Title: Homo sapiens A0A140VK46 – Proteasome subunit beta

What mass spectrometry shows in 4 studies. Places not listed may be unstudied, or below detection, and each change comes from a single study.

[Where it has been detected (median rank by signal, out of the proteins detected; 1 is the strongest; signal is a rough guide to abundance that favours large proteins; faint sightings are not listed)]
hTERT-BJ-5ta fibroblasts — #370 of 2300 (1 study)
coronary artery smooth muscle cells — #700 of 3600 (2 studies, 580 to 820)
T2 cells — #2000 of 4700 (1 study)